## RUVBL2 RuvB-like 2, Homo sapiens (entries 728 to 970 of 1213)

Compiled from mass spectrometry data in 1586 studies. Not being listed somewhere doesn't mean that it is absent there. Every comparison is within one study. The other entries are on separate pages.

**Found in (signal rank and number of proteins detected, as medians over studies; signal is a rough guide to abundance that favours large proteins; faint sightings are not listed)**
  intervertebral disc (Homo sapiens with Mycobacterium tuberculosis); #540 of 1400 (1 study)
  aortic valve; #890 of 3800 (1 study)
  microglia; #1200 of 7200 (1 study)
  OMM2.5 cells; #840 of 3400 (1 study)
  Huh-7 Lunet cells; #760 of 2700 (1 study)
  SGBS preadipocytes; #750 of 2600 (1 study)
  adrenal gland; #1200 of 6300 (3 studies, 500 to 1300)
  granulosa cells; #940 of 4000 (4 studies, 600 to 1200)
  decidua; #650 of 1900 (1 study)
  prostate; #1000 of 4700 (2 studies, 810 to 1200)
  cultured adipocytes; #1200 of 6000 (1 study)
  jejunal mucosa; #1200 of 6400 (1 study)
  tonsil; #910 of 3600 (2 studies, 440 to 1400)
  skin dermal-epidermal junction; #460 of 920 (1 study)
  KGN cells; #980 of 4100 (3 studies, 780 to 990)
  blood platelets; #880 of 3200 (3 studies, 710 to 1100)
  lung; #890 of 3400 (9 studies, middle half 620 to 1100)
  induced regulatory T cells; #910 of 3500 (1 study)
  left atrium; #1100 of 5300 (1 study)
  heart; #920 of 3500 (4 studies, 520 to 1300)
  olfactory bulb; #860 of 3000 (2 studies, 790 to 920)
  thoracic aorta; #1300 of 6800 (1 study)
  ovary; #930 of 3600 (2 studies, 910 to 960)
  ileum; #930 of 3500 (1 study)
  synovial fibroblasts; #1000 of 4100 (2 studies, 920 to 1100)
  diffuse intrinsic pontine glioma cells; #800 of 2600 (1 study)
  pheochromocytoma cells; #960 of 3600 (1 study)
  tubulointerstitium; #570 of 1300 (1 study)
  lens; #480 of 880 (2 studies, 410 to 540)
  articular chondrocytes; #1400 of 7200 (1 study)
  carotid atherosclerotic plaque; #1100 of 4400 (1 study)
  iPSC-derived macrophages; #1100 of 4500 (4 studies, 900 to 1500)
  kidney; #910 of 3100 (8 studies, middle half 840 to 960)
  myotubes; #820 of 2500 (3 studies, 460 to 970)
  HFF cells infected with parasites (Toxoplasma gondii with Homo sapiens); #1000 of 4000 (1 study)
  colon mucosa; #1000 of 3700 (4 studies, 670 to 1300)
  neutrophils; #920 of 3100 (4 studies, 790 to 1000)
  left ventricle; #1200 of 5000 (5 studies, 1000 to 2000)
  gastric tumor tissue immune cells; #680 of 1600 (1 study)
  SU-DIPGXIII cells; #850 of 2600 (1 study)
  QH cells; #1000 of 3500 (1 study)
  meningioma; #780 of 2100 (1 study)
  Huh7 cells (Homo sapiens with Zika virus); #720 of 1800 (1 study)
  amniotic fluid cells; #880 of 2700 (1 study)
  brainstem; #1100 of 4000 (1 study)
  cerebellum; #1000 of 3700 (5 studies, 940 to 1600)
  brain; #1200 of 4700 (5 studies, 790 to 2200)
  high-grade glioma; #1000 of 3500 (2 studies, 560 to 1500)
  hippocampus; #1100 of 4200 (3 studies, 520 to 1500)
  Huh7 cells (Homo sapiens with Poliovirus); #730 of 1800 (1 study)
  fibroblastic foci; #770 of 2000 (2 studies, 640 to 900)
  pancreatic stroma; #770 of 2000 (1 study)
  gingival crevicular fluid (Homo sapiens with microbial community); #860 of 2500 (1 study)
  colon submucosa/wall; #960 of 3000 (1 study)
  head and neck squamous cell carcinoma tumor; #1700 of 9200 (1 study)
  temporal artery; #1100 of 4200 (1 study)
  pelvis bone marrow; #1300 of 5500 (1 study)
  jejunal enterocytes; #1400 of 6200 (1 study)
  NUGC-4 cells; #860 of 2300 (1 study)
  skin; #1000 of 3400 (10 studies, middle half 650 to 1300)
  cytotrophoblast progenitor cells; #970 of 2900 (1 study)
  white matter; #1100 of 3600 (3 studies, 730 to 1700)
  stratum corneum; #1100 of 3500 (1 study)
  thrombus; #770 of 1800 (2 studies, 420 to 1100)
  sonicate fluid; #960 of 2700 (1 study)
  endometrial stromal cells; #660 of 1300 (1 study)
  liver spheroids; #1400 of 5900 (1 study)
  kidney cortex; #1000 of 3100 (3 studies, 520 to 1200)
  Huh7 cells (Homo sapiens with Dengue virus); #800 of 1800 (1 study)
  iPSC-derived neural stem cells (Homo sapiens with Dengue virus); #730 of 1500 (1 study)
  THP-1 cells (Homo sapiens with Mycobacterium marinum); #1000 of 3100 (1 study)
  skull bone marrow; #1300 of 4300 (1 study)
  pancreatic ductal adenocarcinoma cells; #730 of 1400 (1 study)
  substantia nigra; #1400 of 5000 (2 studies, 1200 to 1500)
  paraganglioma; #1100 of 3500 (1 study)
  induced hepatocytes; #1500 of 5900 (1 study)
  gastric tumor tissue; #750 of 1500 (1 study)
  exocrine pancreas parenchyma; #960 of 2500 (1 study)
  placental villi; #1100 of 3200 (1 study)
  interventricular septum; #1500 of 5400 (1 study)
  surgical drain fluid; #810 of 1700 (1 study)
  occipital artery; #1300 of 4200 (1 study)
  glomeruli; #1300 of 4000 (2 studies, 1200 to 1300)
  urinary bladder; #1300 of 4600 (1 study)
  mature scar; #750 of 1400 (1 study)
  oral squamous cell carcinoma tissue; #830 of 1700 (1 study)
  heart left ventricle; #1500 of 5500 (3 studies, 1200 to 1600)
  temporal cortex; #1400 of 4800 (2 studies, 1300 to 1500)
  metastatic tumor; #930 of 2100 (1 study)
  HCT-15 cells; #1600 of 5900 (2 studies, 640 to 2500)
  placenta; #830 of 1600 (3 studies, 670 to 1200)
  pancreatic tumor stroma; #910 of 1900 (1 study)
  middle temporal gyrus; #1200 of 3200 (1 study)
  meninges; #1100 of 2800 (2 studies, 830 to 1400)
  HEK293T cells (Homo sapiens with Severe acute respiratory syndrome coronavirus 2); #1500 of 5200 (1 study)
  primary hepatocytes; #1600 of 5400 (2 studies, 1500 to 1600)
  iPSC-derived neural stem cells; #830 of 1500 (1 study)
  vertebra bone marrow; #1600 of 5400 (1 study)
  cerebral cortex; #1500 of 4600 (6 studies, 220 to 2900)
  lung alveoli; #890 of 1700 (1 study)
  sensorimotor cortex; #1200 of 3200 (1 study)
  glomerulus; #930 of 1800 (4 studies, 820 to 1200)
  distal colon; #860 of 1600 (1 study)
  proximal colon; #860 of 1600 (1 study)
  lymph node; #980 of 2000 (1 study)
  placental villi (Homo sapiens with Zika virus); #1300 of 3200 (1 study)
  monocyte-derived macrophages; #1600 of 5000 (8 studies, middle half 1100 to 1700)
  macrophages; #1300 of 3600 (2 studies, 880 to 1800)
  thyroid; #990 of 1900 (3 studies, 990 to 1000)
  tear fluid; #1200 of 3100 (4 studies, 370 to 1600)
  intracellular in epithelial cells (Pseudomonas aeruginosa with Homo sapiens); #1500 of 4200 (1 study)
  esophageal epithelium; #1100 of 2500 (1 study)
  BJ fibroblasts; #1100 of 2500 (1 study)
  skeletal muscle; #1300 of 3000 (9 studies, middle half 1000 to 1600)
  hepatocyte-like cells; #1300 of 3300 (1 study)
  HepaRG cells; #1100 of 2200 (3 studies, 780 to 1300)
  liver; #1600 of 4700 (21 studies, middle half 1200 to 1900)
  mitral valve; #1300 of 3000 (1 study)
  subcutaneous adipose tissue; #1500 of 3900 (3 studies, 1400 to 1600)
  pancreatic cancer cell lines; #1400 of 3500 (1 study)
  platelets; #1400 of 3500 (5 studies, 370 to 1600)
  mature monocyte-derived dendritic cells; #1500 of 3800 (1 study)
  CHME3 cells; #1500 of 3800 (1 study)
  duodenum; #920 of 1500 (1 study)
  left ventricle myocardium; #1300 of 2700 (2 studies, 680 to 1800)
  mature monocyte-derived dendritic cells (Homo sapiens with human herpesvirus 2); #1500 of 3800 (1 study)
  ACH-3P cells; #1200 of 2600 (1 study)
  mature monocyte-derived dendritic cells (Homo sapiens with human herpesvirus 1); #1500 of 3800 (1 study)
  monocyte-derived mature dendritic cells; #1500 of 3900 (1 study)
  monocyte-derived mature dendritic cells (Homo sapiens with Human alphaherpesvirus 2); #1500 of 3900 (1 study)
  gastric tumor stroma; #980 of 1500 (1 study)
  monocyte-derived mature dendritic cells (Homo sapiens with Human alphaherpesvirus 1); #1600 of 3900 (1 study)
  mammary xenograft tumor (Homo sapiens with Mus musculus); #2200 of 8100 (1 study)
  chorionic villi; #970 of 1500 (1 study)
  uterine fluid; #1200 of 2400 (1 study)
  nasal secretions; #940 of 1400 (1 study)
  medulla oblongata; #1400 of 2900 (1 study)
  monocyte-derived dendritic cells; #1200 of 2100 (1 study)
  hepatocytes; #1600 of 3800 (6 studies, 1400 to 2100)
  mural thrombus; #1100 of 1700 (1 study)
  terminal ileum; #1100 of 1500 (1 study)
  carotid artery; #1300 of 2200 (1 study)
  right atrial appendage; #1700 of 3900 (1 study)
  motor cortex; #1500 of 3000 (1 study)
  skeletal muscle fibers; #1400 of 2400 (3 studies, 760 to 2000)
  visceral adipose tissue; #1400 of 2400 (2 studies)
  tumor interstitial fluid; #1400 of 2200 (1 study)
  seminal vesicle; #1200 of 1800 (1 study)
  frontal cortex; #1800 of 3900 (4 studies, 1200 to 2300)
  infrarenal aorta; #1400 of 2300 (1 study)
  hepatocyte spheroids; #1700 of 3200 (3 studies, 1500 to 1900)
  nasal mucosa; #1900 of 4000 (1 study)
  premotor cortex; #1900 of 3700 (1 study)
  circulating osteoprogenitor cells; #1700 of 2900 (1 study)
  dorsolateral prefrontal cortex; #1800 of 2800 (1 study)
  femoral artery; #2000 of 3600 (1 study)
  sputum; #1700 of 2600 (1 study)
  adrenal medulla; #1700 of 2400 (1 study)
  anus; #1800 of 2600 (1 study)
  muscle-tendon tissue; #2000 of 3000 (1 study)
  parietal cortex; #2200 of 3700 (1 study)
  occipital cortex; #2300 of 3800 (1 study)
  soleus muscle; #2700 of 4700 (2 studies, 1500 to 4000)
  temporal lobe; #2500 of 3800 (1 study)

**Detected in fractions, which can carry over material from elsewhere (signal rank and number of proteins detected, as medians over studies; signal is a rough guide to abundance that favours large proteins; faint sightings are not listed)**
  NCI-H358 cells in decellularized lung scaffold, extracellular matrix extract (Homo sapiens with Rattus norvegicus); #75 of 3000 (1 study)
  MIA PaCa-2 cells, membranes; #84 of 2300 (1 study)
  HEK293 cells, chromatin; #120 of 4500 (1 study)
  KE-37 cells, centrosomes; #100 of 3000 (1 study)
  HEK293T cells, gel filtration complex fractions; #77 of 1500 (1 study)
  HEK293 cells, soluble fraction; #130 of 4300 (1 study)
  K562 cells, NP-40-soluble fraction; #150 of 5400 (1 study)
  Expi293F cells, extracellular vesicles; #120 of 2900 (1 study)
  HEK293F cells, cytosol; #130 of 2900 (1 study)
  REH cells, nucleus; #90 of 1400 (1 study)
  HEK293F cells, cytoplasm; #190 of 5700 (1 study)
  HEK293F cells, nucleus; #190 of 5100 (1 study)
  HEK293 cells, cytosol; #170 of 3500 (1 study)
  DiFi cells, extracellular nanoparticles; #110 of 1300 (1 study)
  fetal cortex cerebroids, soluble ECM fraction; #160 of 2800 (1 study)
  melanoma cells, 40S ribosomal subunits; #68 of 460 (1 study)
  KBM-7 cells, chromatin; #180 of 3200 (1 study)
  HAP1 cells, nucleus; #160 of 2400 (1 study)
  MCF-7 cells, extracellular vesicles; #160 of 2100 (3 studies, 89 to 560)
  pancreatic cancer cell lines, culture medium; #220 of 4100 (1 study)
  HCT116 cells, extracellular vesicles; #150 of 1800 (1 study)
  HCC4018 cells, culture medium; #140 of 1500 (1 study)
  COLO 205 cells, extracellular vesicles; #160 of 2100 (1 study)
  SK-OV-3 cells, extracellular vesicles; #120 of 1200 (1 study)
  lung cancer cell lines, culture medium; #250 of 4100 (1 study)
  BEAS-2B cells, nucleus; #230 of 3600 (1 study)
  HIPEC cells, extracellular vesicles (Homo sapiens with Human betaherpesvirus 5); #190 of 2300 (1 study)
  HEK293 cells, Sarkosyl-soluble fraction; #230 of 3300 (1 study)
  SW480 cells, extracellular vesicles; #180 of 2000 (1 study)
  C-33 A cells, cytoplasm; #190 of 2300 (1 study)
  metastatic melanoma tissue, extracellular vesicles; #310 of 6000 (1 study)
  AGS cells, extracellular vesicles (Homo sapiens with Helicobacter pylori); #160 of 1600 (1 study)
  Huh7 cells, nucleus; #280 of 4200 (1 study)
  brain microvascular endothelial cells, extracellular vesicles; #200 of 2200 (2 studies, 190 to 210)
  Huh7 cells, cytoplasm; #330 of 5700 (1 study)
  Jurkat cells, nucleus; #190 of 1900 (1 study)
  HL-60 cells, nucleus; #180 of 1600 (2 studies, 130 to 220)
  iPSC-derived cortical neurons, insoluble fraction; #260 of 3200 (1 study)
  HEK293 cells, culture medium; #230 of 2500 (1 study)
  naive pluripotent stem cells, chromatin; #340 of 5600 (1 study)
  HIPEC cells, extracellular vesicles; #220 of 2200 (1 study)
  LNCaP cells, extracellular vesicles; #290 of 3800 (1 study)
  SH-SY5Y cells, extracellular neuromelanin-like granules; #210 of 1900 (1 study)
  colorectal cancer cell lines, culture medium; #300 of 4100 (1 study)
  HEK293 cells, nucleoplasm; #290 of 3700 (2 studies, 280 to 300)
  LoVo cells, extracellular vesicles; #210 of 2000 (1 study)
  engineered vascular tissue, ECM-enriched extract (guanidine); #440 of 7800 (1 study)
  Jurkat cells, extracellular vesicles; #280 of 3100 (2 studies, 230 to 330)
  H522 cells, culture medium; #180 of 1300 (1 study)
  fibroblasts, cytosol; #400 of 6100 (1 study)
  LAPC-4 cells, extracellular vesicles; #390 of 5600 (1 study)
  MDA-MB-231 cells, nucleus; #360 of 4600 (1 study)
  IMR-90 cells, insoluble fraction; #450 of 7300 (1 study)
  MDA-MB-231 cells, extracellular vesicles; #230 of 1900 (2 studies, 180 to 270)
  HEK293T cells, FUS droplets; #260 of 2400 (1 study)
  HEK293 cells, polysome fractions 9-10; #290 of 2900 (1 study)
  HEK293T cells, lysosomes; #280 of 2700 (1 study)
  AGS cells, extracellular vesicles; #200 of 1400 (1 study)
  K562 cells, extracellular vesicles; #220 of 1700 (2 studies, 200 to 250)
  kidney organoids, cellular fraction; #350 of 4100 (1 study)
  fibroblasts, cytosol (Homo sapiens with Murine respirovirus); #420 of 5900 (1 study)
  HEK293 cells, polysome fractions 11-20; #260 of 2300 (1 study)
  MOLM-14 cells, extracellular vesicles; #290 of 2800 (1 study)
  MHCCLM3 cells, extracellular vesicles; #210 of 1500 (1 study)
  A549 cells, culture medium; #300 of 2900 (2 studies, 280 to 320)
  BEAS-2B cells, cytoplasm; #350 of 3800 (1 study)
  SU-DHL-5 cells, chromatin; #330 of 3400 (1 study)
  HEK293T cells, microsomes; #460 of 6400 (1 study)
  HT-29 cells, extracellular vesicles; #280 of 2300 (1 study)
  OE21 cells, culture medium; #200 of 1200 (1 study)
  HEK293T cells, extracellular vesicles; #280 of 2300 (4 studies, 270 to 550)
  MDA-MB-468 cells, culture medium; #290 of 2400 (1 study)
  virions (Zaire ebolavirus with Homo sapiens); #340 of 3300 (1 study)
  T-47D cells, extracellular vesicles; #160 of 690 (1 study)
  BLaER1 cells, chromatin; #410 of 4800 (1 study)
  fetal cortex cerebroids, cellular CHAPS-soluble fraction; #310 of 2700 (1 study)
  cancer-associated fibroblasts, culture medium; #380 of 4100 (1 study)
  vascular smooth muscle cells, extracellular vesicles; #370 of 3900 (1 study)
  U2OS cells, nucleus; #290 of 2300 (2 studies, 260 to 320)